# p3h3, procollagen-proline 3-dioxygenase, Danio rerio

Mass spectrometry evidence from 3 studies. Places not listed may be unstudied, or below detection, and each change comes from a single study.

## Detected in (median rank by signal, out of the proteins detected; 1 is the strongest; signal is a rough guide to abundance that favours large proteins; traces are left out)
embryo: #2200 of 7700 (1 study)
larval trunk: #3600 of 5700 (1 study)
PAC2 cells: #4300 of 6400 (1 study)

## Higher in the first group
zebrafish PAC2 embryonic cell line cultured cells | day 28 (late stationary phase) vs day 4 (early exponential phase) | 2.1x (n=3)